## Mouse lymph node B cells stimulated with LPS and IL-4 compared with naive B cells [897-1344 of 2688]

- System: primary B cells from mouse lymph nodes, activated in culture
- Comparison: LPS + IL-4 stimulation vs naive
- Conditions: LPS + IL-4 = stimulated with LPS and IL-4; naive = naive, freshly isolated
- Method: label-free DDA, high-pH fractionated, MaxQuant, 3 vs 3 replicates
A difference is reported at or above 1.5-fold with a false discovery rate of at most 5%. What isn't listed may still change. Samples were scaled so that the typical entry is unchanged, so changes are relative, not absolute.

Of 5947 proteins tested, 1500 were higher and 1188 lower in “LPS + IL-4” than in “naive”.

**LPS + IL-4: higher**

| symbol | fold | consistent replicates | q |
| --- | --- | --- | --- |
| Utp14a | 4.3x | 3/3 | 4e-05 |
| Nifk | 4.3x | 3/3 | 1e-05 |
| Il4r | 4.3x | 3/3 | 0.001 |
| Tent2 | 4.3x | 3/3 | 0.005 |
| Bzw2 | 4.3x | 3/3 | 4e-05 |
| Naa20 | 4.3x | 3/3 | 0.009 |
| Marf1 | 4.3x | 3/3 | 0.005 |
| Gphn | 4.3x | 3/3 | 0.0002 |
| Acad11 | 4.3x | 3/3 | 0.02 |
| Cox17 | 4.3x | 3/3 | 0.003 |
| P10404 | 4.3x | 3/3 | 0.0004 |
| Rnf181 | 4.2x | 3/3 | 0.0001 |
| Clasp1 | 4.2x | 3/3 | 0.0005 |
| Wdr75 | 4.2x | 3/3 | 2e-05 |
| Rpl18 | 4.2x | 3/3 | 7e-05 |
| Imp3 | 4.2x | 3/3 | 0.0004 |
| Abcd3 | 4.2x | 3/3 | 0.003 |
| Syngr2 | 4.2x | 3/3 | 7e-05 |
| Clic4 | 4.2x | 3/3 | 4e-05 |
| Strada | 4.2x | 3/3 | 0.02 |
| Kdm5c | 4.2x | 3/3 | 0.003 |
| Mrps31 | 4.2x | 3/3 | 0.004 |
| Ranbp9 | 4.2x | 3/3 | 0.002 |
| Shmt2 | 4.1x | 3/3 | 6e-06 |
| Pdcd11 | 4.1x | 3/3 | 5e-06 |
| Arfrp1 | 4.1x | 3/3 | 0.03 |
| Rrp1b | 4.1x | 3/3 | 0.0009 |
| Polr3b | 4.1x | 3/3 | 0.0005 |
| Ankmy2 | 4.1x | 3/3 | 0.04 |
| Kctd10 | 4.1x | 3/3 | 0.02 |
| H2-Aa | 4.1x | 3/3 | 1e-05 |
| Uri1 | 4.1x | 3/3 | 0.01 |
| Hirip3 | 4.1x | 3/3 | 0.001 |
| Tango2 | 4.1x | 3/3 | 7e-05 |
| Nmt2 | 4.1x | 3/3 | 0.004 |
| Prmt5 | 4.1x | 3/3 | 1e-05 |
| E2f4 | 4.1x | 3/3 | 0.004 |
| Nol11 | 4x | 3/3 | 4e-05 |
| G3bp2 | 4x | 3/3 | 3e-05 |
| Rtf2 | 4x | 3/3 | 0.001 |
| Ube2e3/Ube2e2 | 4x | 2/2 | 0.05 |
| Fcf1 | 4x | 3/3 | 0.0005 |
| Yrdc | 4x | 3/3 | 0.002 |
| Ifit2 | 4x | 3/3 | 0.02 |
| Polr1e | 4x | 3/3 | 6e-05 |
| Lsm12 | 4x | 3/3 | 0.004 |
| Nopchap1 | 4x | 3/3 | 0.004 |
| Lsm14b | 4x | 3/3 | 0.002 |
| Nol6 | 4x | 3/3 | 4e-05 |
| Parp4 | 4x | 3/3 | 0.002 |
| Atl2 | 4x | 3/3 | 0.001 |
| Smarcad1 | 3.9x | 3/3 | 0.0006 |
| Ltn1 | 3.9x | 3/3 | 0.0003 |
| Acaca | 3.9x | 3/3 | 1e-05 |
| Bms1 | 3.9x | 3/3 | 2e-05 |
| Entpd6 | 3.9x | 3/3 | 0.01 |
| Imp4 | 3.9x | 3/3 | 0.001 |
| Ipo5 | 3.9x | 3/3 | 5e-05 |
| Wdr77 | 3.9x | 3/3 | 0.0004 |
| Pola2 | 3.9x | 3/3 | 0.0004 |
| Rpl13a | 3.9x | 3/3 | 8e-06 |
| Pakap | 3.9x | 3/3 | 0.0001 |
| Npc2 | 3.9x | 3/3 | 0.0003 |
| Mrps10 | 3.9x | 3/3 | 0.0007 |
| Isyna1 | 3.9x | 3/3 | 0.0005 |
| Snap47 | 3.9x | 2/2 | 0.04 |
| Hccs | 3.8x | 3/3 | 0.0002 |
| Oxa1l | 3.8x | 3/3 | 0.009 |
| Rpl4 | 3.8x | 3/3 | 2e-05 |
| Ndor1 | 3.8x | 3/3 | 0.02 |
| Rps27l | 3.8x | 3/3 | 6e-05 |
| Stmn1 | 3.8x | 3/3 | 0.002 |
| Arfip2 | 3.8x | 3/3 | 0.02 |
| Rpf2 | 3.8x | 3/3 | 0.0005 |
| Foxk2 | 3.8x | 3/3 | 0.008 |
| Ripk1 | 3.8x | 3/3 | 7e-05 |
| Bcl3 | 3.8x | 3/3 | 0.004 |
| Polr1c | 3.8x | 3/3 | 8e-05 |
| Rrn3 | 3.8x | 3/3 | 0.009 |
| Fcer2 | 3.8x | 3/3 | 2e-05 |
| Yeats2 | 3.8x | 3/3 | 0.03 |
| Jmjd6 | 3.8x | 3/3 | 0.001 |
| Poldip2 | 3.8x | 3/3 | 0.0004 |
| Wdr26 | 3.7x | 3/3 | 3e-05 |
| Mrto4 | 3.7x | 3/3 | 1e-05 |
| Naa16 | 3.7x | 3/3 | 0.005 |
| Dusp12 | 3.7x | 3/3 | 0.003 |
| Efl1 | 3.7x | 3/3 | 5e-05 |
| Gpn1 | 3.7x | 3/3 | 0.0005 |
| Srp19 | 3.7x | 3/3 | 0.006 |
| Sdf2l1 | 3.7x | 3/3 | 5e-05 |
| Nudcd3 | 3.7x | 3/3 | 0.0008 |
| Ddx56 | 3.7x | 3/3 | 0.0005 |
| Rabgap1l | 3.7x | 3/3 | 0.008 |
| Wdr74 | 3.7x | 3/3 | 0.0001 |
| Q3TTL0 | 3.7x | 3/3 | 0.04 |
| Ctnna1 | 3.7x | 3/3 | 0.009 |
| Cox15 | 3.7x | 3/3 | 0.009 |
| Ptges3 | 3.6x | 3/3 | 1e-05 |
| Eef1g | 3.6x | 3/3 | 5e-06 |
| Patl1 | 3.6x | 3/3 | 0.003 |
| Ifrd2 | 3.6x | 3/3 | 0.002 |
| Dnajc3 | 3.6x | 3/3 | 6e-05 |
| Nars1 | 3.6x | 3/3 | 8e-06 |
| Pwp2 | 3.6x | 3/3 | 0.0005 |
| Pes1 | 3.6x | 3/3 | 9e-05 |
| Ecd | 3.6x | 3/3 | 0.002 |
| Lsm10 | 3.6x | 3/3 | 0.04 |
| Slamf6 | 3.6x | 3/3 | 0.002 |
| Dhx37 | 3.6x | 3/3 | 0.0002 |
| Rpl7 | 3.6x | 3/3 | 2e-05 |
| Mtg1 | 3.6x | 3/3 | 0.005 |
| Naa50 | 3.6x | 3/3 | 5e-05 |
| Lars1 | 3.6x | 3/3 | 7e-06 |
| Rdh11 | 3.6x | 3/3 | 0.0005 |
| Tcf25 | 3.6x | 3/3 | 0.002 |
| Sdad1 | 3.6x | 3/3 | 4e-05 |
| Ddhd2 | 3.6x | 3/3 | 0.02 |
| Csnk2b | 3.6x | 3/3 | 4e-05 |
| Etf1 | 3.6x | 3/3 | 8e-06 |
| Chchd2 | 3.6x | 3/3 | 0.0005 |
| Cad | 3.6x | 3/3 | 8e-06 |
| Tm9sf1 | 3.5x | 3/3 | 0.006 |
| Ciapin1 | 3.5x | 3/3 | 0.002 |
| Pyroxd1 | 3.5x | 3/3 | 0.005 |
| Rps7 | 3.5x | 3/3 | 2e-05 |
| Srgap2 | 3.5x | 3/3 | 0.05 |
| Mrps27 | 3.5x | 3/3 | 0.0002 |
| Rmi2 | 3.5x | 3/3 | 0.02 |
| Gemin2 | 3.5x | 3/3 | 0.03 |
| Eif2b5 | 3.5x | 3/3 | 0.0003 |
| Qtrt2 | 3.5x | 3/3 | 0.006 |
| Colgalt1 | 3.5x | 3/3 | 0.009 |
| Mitd1 | 3.5x | 3/3 | 0.009 |
| Creg1 | 3.5x | 3/3 | 0.01 |
| Ngrn | 3.5x | 3/3 | 0.02 |
| Birc3 | 3.5x | 3/3 | 0.02 |
| Ipo11 | 3.5x | 3/3 | 0.0006 |
| Rrp7a | 3.5x | 3/3 | 7e-05 |
| Dcaf13 | 3.5x | 3/3 | 7e-05 |
| Tgs1 | 3.5x | 3/3 | 0.0009 |
| Fam162a | 3.5x | 3/3 | 0.001 |
| Aldh18a1 | 3.5x | 3/3 | 2e-05 |
| Eif5b | 3.4x | 3/3 | 1e-05 |
| Caprin1 | 3.4x | 3/3 | 0.0001 |
| Ipo4 | 3.4x | 3/3 | 2e-05 |
| Slc2a1 | 3.4x | 3/3 | 0.005 |
| Trip11 | 3.4x | 3/3 | 0.002 |
| Lpgat1 | 3.4x | 3/3 | 0.006 |
| Ddx18 | 3.4x | 3/3 | 3e-05 |
| Nolc1 | 3.4x | 3/3 | 9e-06 |
| Hdlbp | 3.4x | 3/3 | 7e-06 |
| Prkca | 3.4x | 3/3 | 0.02 |
| Uqcc1 | 3.4x | 3/3 | 0.005 |
| Cfap418 | 3.4x | 2/2 | 0.03 |
| Eif3i | 3.4x | 3/3 | 8e-06 |
| Ktn1 | 3.4x | 3/3 | 8e-05 |
| Tbcb | 3.4x | 3/3 | 0.0002 |
| Dph1 | 3.4x | 3/3 | 0.006 |
| Ube2j1 | 3.4x | 3/3 | 0.003 |
| G3bp1 | 3.4x | 3/3 | 2e-05 |
| Ddx27 | 3.4x | 3/3 | 3e-05 |
| Smad2 | 3.4x | 3/3 | 0.005 |
| Pms1 | 3.4x | 3/3 | 0.04 |
| Polr3d | 3.4x | 3/3 | 0.008 |
| Tgtp1/Tgtp2 | 3.4x | 3/3 | 0.0004 |
| Lman1 | 3.4x | 3/3 | 0.0002 |
| Elp4 | 3.4x | 3/3 | 0.002 |
| Dock10 | 3.4x | 3/3 | 5e-06 |
| Cox7a2l | 3.4x | 3/3 | 0.003 |
| Polr3k | 3.3x | 3/3 | 0.004 |
| Ppat | 3.3x | 3/3 | 0.0002 |
| Dcakd | 3.3x | 3/3 | 0.02 |
| Chchd6 | 3.3x | 3/3 | 0.02 |
| Tsr1 | 3.3x | 3/3 | 5e-05 |
| Tmem214 | 3.3x | 3/3 | 0.0004 |
| Srpra | 3.3x | 3/3 | 0.0001 |
| Clptm1 | 3.3x | 3/3 | 5e-05 |
| Wdr43 | 3.3x | 3/3 | 2e-05 |
| Senp3 | 3.3x | 3/3 | 0.001 |
| Lyar | 3.3x | 3/3 | 0.0003 |
| Srpk1 | 3.3x | 3/3 | 0.0001 |
| Mybbp1a | 3.3x | 3/3 | 1e-05 |
| Mak16 | 3.3x | 3/3 | 0.0004 |
| Surf2 | 3.3x | 3/3 | 0.008 |
| Mrps22 | 3.3x | 3/3 | 0.0002 |
| Pam16 | 3.3x | 3/3 | 0.001 |
| Map1lc3b/Map1lc3a | 3.3x | 3/3 | 0.002 |
| Gart | 3.3x | 3/3 | 3e-05 |
| Clpx | 3.3x | 3/3 | 0.001 |
| Psmg1 | 3.3x | 3/3 | 7e-05 |
| Jak2 | 3.3x | 3/3 | 0.03 |
| Shmt1 | 3.2x | 3/3 | 6e-05 |
| Slc7a6os | 3.2x | 3/3 | 0.001 |
| Bop1 | 3.2x | 3/3 | 4e-05 |
| Tspyl1 | 3.2x | 3/3 | 0.02 |
| Rps15a | 3.2x | 3/3 | 0.002 |
| Csnk1d | 3.2x | 3/3 | 0.0005 |
| Pus7 | 3.2x | 3/3 | 3e-05 |
| Echdc1 | 3.2x | 3/3 | 0.01 |
| Atad1 | 3.2x | 3/3 | 0.0003 |
| Fsaf1 | 3.2x | 3/3 | 0.002 |
| Snap23 | 3.2x | 3/3 | 8e-05 |
| Manf | 3.2x | 3/3 | 0.0002 |
| Tnrc6a | 3.2x | 3/3 | 0.03 |
| Ppp4r3b | 3.2x | 3/3 | 0.001 |
| Mrps16 | 3.2x | 3/3 | 0.008 |
| Cd82 | 3.2x | 3/3 | 6e-05 |
| Mrpl40 | 3.2x | 3/3 | 0.0005 |
| Retreg2 | 3.1x | 3/3 | 0.01 |
| Polr1h | 3.1x | 3/3 | 0.002 |
| Crebrf | 3.1x | 3/3 | 0.002 |
| Yme1l1 | 3.1x | 3/3 | 0.0002 |
| Mvp | 3.1x | 3/3 | 2e-05 |
| Utp6 | 3.1x | 3/3 | 6e-05 |
| Atxn2 | 3.1x | 3/3 | 0.008 |
| Smg7 | 3.1x | 3/3 | 0.02 |
| Plch1 | 3.1x | 3/3 | 0.01 |
| Ddx21 | 3.1x | 3/3 | 6e-06 |
| Tdrd3 | 3.1x | 3/3 | 0.02 |
| Wdr36 | 3.1x | 3/3 | 5e-05 |
| Abt1 | 3.1x | 3/3 | 0.002 |
| Mzb1 | 3.1x | 3/3 | 4e-05 |
| Hspbp1 | 3.1x | 3/3 | 0.0002 |

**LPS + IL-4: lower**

| gene | fold | consistent replicates | q |
| --- | --- | --- | --- |
| Ago1 | 2.8x | 3/3 | 0.0001 |
| Pacs1 | 2.8x | 3/3 | 9e-05 |
| Slc15a4 | 2.8x | 3/3 | 0.001 |
| Nrf1 | 2.8x | 3/3 | 0.002 |
| Sirt7 | 2.7x | 3/3 | 0.0007 |
| Nr3c1 | 2.7x | 3/3 | 0.0005 |
| Syk | 2.7x | 3/3 | 9e-06 |
| Gpd1l | 2.7x | 3/3 | 0.0001 |
| Nqo2 | 2.7x | 3/3 | 0.002 |
| Med13 | 2.7x | 3/3 | 0.04 |
| Dennd3 | 2.7x | 3/3 | 0.001 |
| Scpep1 | 2.7x | 3/3 | 0.001 |
| Fn3krp | 2.7x | 3/3 | 0.02 |
| Rac1/Rac3 | 2.7x | 3/3 | 4e-05 |
| Grap2 | 2.7x | 3/3 | 0.0002 |
| Mob2 | 2.7x | 3/3 | 0.007 |
| Dhx34 | 2.7x | 3/3 | 0.008 |
| Pgap1 | 2.7x | 3/3 | 0.0003 |
| Bckdk | 2.7x | 3/3 | 0.03 |
| Rfx1 | 2.7x | 3/3 | 0.0005 |
| Ghdc | 2.7x | 3/3 | 0.02 |
| Tank | 2.7x | 3/3 | 0.02 |
| Aldh2 | 2.7x | 3/3 | 1e-05 |
| Thumpd2 | 2.7x | 3/3 | 0.04 |
| Lsm2 | 2.7x | 3/3 | 0.004 |
| Cenpc | 2.7x | 3/3 | 0.01 |
| Tada2b | 2.7x | 2/2 | 0.05 |
| Vim | 2.7x | 3/3 | 2e-05 |
| Kmt2a | 2.7x | 3/3 | 0.002 |
| Arhgap4 | 2.7x | 3/3 | 3e-05 |
| Lrrk1 | 2.7x | 3/3 | 0.02 |
| Pnkp | 2.7x | 3/3 | 2e-05 |
| Parp3 | 2.7x | 3/3 | 4e-05 |
| Pdpr | 2.7x | 3/3 | 0.002 |
| Scimp | 2.7x | 2/2 | 0.03 |
| Ublcp1 | 2.7x | 3/3 | 0.0003 |
| Prdx5 | 2.7x | 3/3 | 0.0002 |
| Rhog | 2.7x | 3/3 | 0.0001 |
| Myo18a | 2.6x | 3/3 | 4e-05 |
| Gtpbp3 | 2.6x | 3/3 | 0.01 |
| Ptgr2 | 2.6x | 3/3 | 0.03 |
| Hectd4 | 2.6x | 3/3 | 0.002 |
| Ptms | 2.6x | 3/3 | 0.005 |
| Prkar1a | 2.6x | 3/3 | 6e-05 |
| Tfam | 2.6x | 3/3 | 0.0007 |
| Cab39l | 2.6x | 3/3 | 0.006 |
| Man2b1 | 2.6x | 3/3 | 0.03 |
| Armt1 | 2.6x | 3/3 | 0.0008 |
| Ccar1 | 2.6x | 3/3 | 3e-05 |
| Ephx1 | 2.6x | 3/3 | 3e-05 |
| Cdk5 | 2.6x | 3/3 | 0.006 |
| Rufy1 | 2.6x | 3/3 | 5e-05 |
| S100a13 | 2.6x | 3/3 | 0.008 |
| Nadsyn1 | 2.6x | 3/3 | 0.01 |
| Iah1 | 2.6x | 3/3 | 0.0007 |
| Anxa11 | 2.6x | 3/3 | 0.0001 |
| Pip4k2a | 2.6x | 3/3 | 0.007 |
| Crot | 2.6x | 3/3 | 0.02 |
| Acaa2 | 2.6x | 3/3 | 2e-05 |
| Rcsd1 | 2.6x | 3/3 | 4e-05 |
| Glb1 | 2.6x | 3/3 | 0.04 |
| Snx20 | 2.6x | 3/3 | 0.003 |
| Msl1 | 2.6x | 3/3 | 0.01 |
| Inpp1 | 2.6x | 3/3 | 0.008 |
| Lmnb2 | 2.6x | 3/3 | 5e-05 |
| Sacs | 2.6x | 3/3 | 0.03 |
| Ptpa | 2.6x | 3/3 | 8e-05 |
| Lyrm4 | 2.6x | 3/3 | 0.01 |
| Arhgap25 | 2.6x | 3/3 | 0.0001 |
| Fahd2a | 2.6x | 3/3 | 0.009 |
| Spin1 | 2.5x | 3/3 | 0.0007 |
| Poc5 | 2.5x | 3/3 | 0.006 |
| Gimap7 | 2.5x | 3/3 | 0.0002 |
| Bcl2 | 2.5x | 3/3 | 0.01 |
| Bach2 | 2.5x | 3/3 | 0.005 |
| Endod1 | 2.5x | 3/3 | 0.04 |
| Pik3c2b | 2.5x | 3/3 | 0.003 |
| Mtss1 | 2.5x | 3/3 | 0.004 |
| Cutc | 2.5x | 3/3 | 0.0001 |
| Map3k5 | 2.5x | 3/3 | 0.02 |
| Stk10 | 2.5x | 3/3 | 3e-05 |
| Arhgap15 | 2.5x | 3/3 | 0.0003 |
| H1-3 | 2.5x | 3/3 | 0.0001 |
| Trp53i11 | 2.5x | 3/3 | 0.002 |
| Strn | 2.5x | 3/3 | 4e-05 |
| Bin1 | 2.5x | 3/3 | 3e-05 |
| Spg11 | 2.5x | 3/3 | 0.009 |
| Entpd5 | 2.5x | 3/3 | 0.03 |
| Cdkn2aip | 2.5x | 3/3 | 8e-05 |
| Hsd17b11 | 2.5x | 3/3 | 0.0002 |
| Nfatc2ip | 2.5x | 3/3 | 0.002 |
| Snrpg | 2.5x | 3/3 | 0.005 |
| Taf4 | 2.5x | 3/3 | 0.001 |
| Pafah1b3 | 2.5x | 3/3 | 0.001 |
| Pank4 | 2.5x | 3/3 | 0.004 |
| Plekhm1 | 2.5x | 3/3 | 0.02 |
| Mob3a | 2.5x | 3/3 | 0.001 |
| Abhd14b | 2.5x | 3/3 | 0.007 |
| Eml2 | 2.5x | 3/3 | 0.0007 |
| Anp32a | 2.5x | 3/3 | 8e-05 |
| Sh2d3c | 2.5x | 3/3 | 0.03 |
| Srsf7 | 2.5x | 3/3 | 0.001 |
| Cryl1 | 2.5x | 3/3 | 0.001 |
| Sun2 | 2.4x | 3/3 | 0.0001 |
| H2az2/H2az1 | 2.4x | 3/3 | 0.0001 |
| Pyhin1/Ifi214 | 2.4x | 3/3 | 6e-05 |
| Nme3 | 2.4x | 3/3 | 0.02 |
| Arih2 | 2.4x | 3/3 | 0.009 |
| Cep170 | 2.4x | 3/3 | 0.004 |
| Zmynd8 | 2.4x | 3/3 | 0.0002 |
| Mboat7 | 2.4x | 3/3 | 0.01 |
| Gsn | 2.4x | 3/3 | 2e-05 |
| Pgm2 | 2.4x | 3/3 | 5e-05 |
| Git2 | 2.4x | 3/3 | 6e-05 |
| Pgm2l1 | 2.4x | 3/3 | 0.01 |
| Rdh13 | 2.4x | 3/3 | 0.03 |
| Mettl3 | 2.4x | 3/3 | 0.0007 |
| Irf2bpl | 2.4x | 3/3 | 0.004 |
| Brd1 | 2.4x | 3/3 | 0.02 |
| Lypla1 | 2.4x | 3/3 | 0.03 |
| H4c1 | 2.4x | 3/3 | 0.001 |
| Kdm2a | 2.4x | 3/3 | 8e-05 |
| Sptan1 | 2.4x | 3/3 | 1e-05 |
| Cmas | 2.4x | 3/3 | 0.0003 |
| Anxa6 | 2.4x | 3/3 | 0.0002 |
| Sptbn1 | 2.4x | 3/3 | 3e-05 |
| Rfx5 | 2.4x | 3/3 | 0.0007 |
| Myadm | 2.4x | 2/2 | 0.02 |
| Gba2 | 2.4x | 3/3 | 0.006 |
| Ppp1cb | 2.4x | 3/3 | 0.0005 |
| Arid4a | 2.4x | 3/3 | 0.003 |
| Sfxn3 | 2.4x | 3/3 | 0.0002 |
| Ap3b1 | 2.4x | 3/3 | 0.003 |
| Zfp62 | 2.4x | 3/3 | 0.0004 |
| Pkp4 | 2.4x | 3/3 | 0.002 |
| Prcc | 2.4x | 3/3 | 0.0006 |
| Gdpgp1 | 2.4x | 3/3 | 0.003 |
| Kcnab2 | 2.4x | 3/3 | 0.0002 |
| Wdr7 | 2.4x | 3/3 | 0.02 |
| Selenow | 2.4x | 3/3 | 0.03 |
| Ptgr3 | 2.4x | 3/3 | 0.0003 |
| Def6 | 2.4x | 3/3 | 0.002 |
| Apip | 2.4x | 3/3 | 0.003 |
| Impa1 | 2.4x | 3/3 | 5e-05 |
| Sri | 2.4x | 3/3 | 0.0001 |
| Anxa5 | 2.4x | 3/3 | 9e-05 |
| Abcb10 | 2.4x | 3/3 | 0.01 |
| Btk | 2.4x | 3/3 | 4e-05 |
| Tmx4 | 2.4x | 3/3 | 0.005 |
| Gatd3 | 2.4x | 3/3 | 8e-05 |
| H1-5 | 2.4x | 3/3 | 3e-05 |
| Nek7 | 2.4x | 3/3 | 0.0003 |
| Nipsnap1 | 2.4x | 3/3 | 0.01 |
| Unc119b | 2.4x | 3/3 | 0.009 |
| Dnttip1 | 2.4x | 3/3 | 0.005 |
| Wdr5 | 2.4x | 3/3 | 0.001 |
| Camk1d | 2.4x | 3/3 | 0.004 |
| Gdi1 | 2.4x | 3/3 | 0.0004 |
| Idh1 | 2.4x | 3/3 | 0.003 |
| Amacr | 2.4x | 3/3 | 0.02 |
| Itga4 | 2.4x | 3/3 | 0.002 |
| Hist1h2af/Hist1h2ap/Hist1h2ao/… | 2.3x | 3/3 | 0.0002 |
| Naxe | 2.3x | 3/3 | 0.0008 |
| Nudt15 | 2.3x | 3/3 | 0.01 |
| Eml4 | 2.3x | 3/3 | 3e-05 |
| Tomm40l | 2.3x | 3/3 | 0.02 |
| Bltp3b | 2.3x | 3/3 | 0.04 |
| Ptk2b | 2.3x | 3/3 | 2e-05 |
| Usf2 | 2.3x | 3/3 | 0.01 |
| Cytip | 2.3x | 3/3 | 0.009 |
| Taldo1 | 2.3x | 3/3 | 2e-05 |
| Dnajc9 | 2.3x | 3/3 | 0.0008 |
| Dennd1b | 2.3x | 3/3 | 0.04 |
| Sumo1 | 2.3x | 3/3 | 0.0002 |
| Acsf2 | 2.3x | 3/3 | 0.0002 |
| Lsm6 | 2.3x | 3/3 | 0.0009 |
| Znf592 | 2.3x | 3/3 | 0.003 |
| B2m | 2.3x | 3/3 | 7e-05 |
| Sh3bp1 | 2.3x | 3/3 | 0.001 |
| Snx30 | 2.3x | 3/3 | 0.002 |
| Zfx | 2.3x | 3/3 | 0.02 |
| Bcas3 | 2.3x | 3/3 | 0.03 |
| Acot13 | 2.3x | 3/3 | 0.04 |
| Macrod1 | 2.3x | 3/3 | 0.008 |
| Ap5m1 | 2.3x | 3/3 | 0.03 |
| Macroh2a1 | 2.3x | 3/3 | 0.001 |
| Grk6 | 2.3x | 3/3 | 0.0002 |
| Sting1 | 2.3x | 3/3 | 0.0005 |
| Tsc22d4 | 2.3x | 3/3 | 0.001 |
| Tfeb | 2.3x | 3/3 | 0.002 |
| Lactb | 2.3x | 3/3 | 0.002 |
| Cd200 | 2.3x | 2/2 | 0.04 |
| Arhgap45 | 2.3x | 3/3 | 2e-05 |
| Akap12 | 2.3x | 3/3 | 0.001 |
| RtcA | 2.3x | 3/3 | 0.0002 |
| Maz | 2.3x | 3/3 | 0.008 |
| Ncf2 | 2.3x | 3/3 | 0.0005 |
| Chd3 | 2.3x | 3/3 | 0.006 |
| Scly | 2.3x | 3/3 | 0.006 |
| Chmp1b1 | 2.3x | 3/3 | 0.0005 |
| Cd38 | 2.3x | 3/3 | 0.0003 |
| Cpt1a | 2.3x | 3/3 | 0.0003 |
| Aldh3a2 | 2.3x | 3/3 | 0.004 |
| Mical1 | 2.3x | 3/3 | 0.0002 |
| Lypla2 | 2.3x | 3/3 | 0.0007 |
| Epn1 | 2.3x | 3/3 | 0.03 |
| Mdp1 | 2.3x | 3/3 | 0.003 |
| Wdr81 | 2.3x | 3/3 | 0.003 |
| Lsp1 | 2.3x | 3/3 | 9e-05 |
| Asrgl1 | 2.3x | 3/3 | 0.0004 |
| Ikbkb | 2.3x | 3/3 | 0.002 |
| Cstb | 2.3x | 3/3 | 0.004 |
| Rab30 | 2.3x | 3/3 | 0.01 |
| Vat1 | 2.3x | 3/3 | 0.007 |
| Dek | 2.3x | 3/3 | 0.0001 |
| Q80X32 | 2.3x | 3/3 | 0.005 |
| Rprd1b | 2.3x | 3/3 | 0.0009 |
| Dcps | 2.2x | 3/3 | 0.0001 |
| Wasf2 | 2.2x | 3/3 | 0.0003 |
| Sh3kbp1 | 2.2x | 3/3 | 5e-05 |
| Coq9 | 2.2x | 3/3 | 0.01 |
| Rbm4b | 2.2x | 3/3 | 0.05 |
| Rubcnl | 2.2x | 3/3 | 0.03 |
| Hnrnph3 | 2.2x | 3/3 | 0.001 |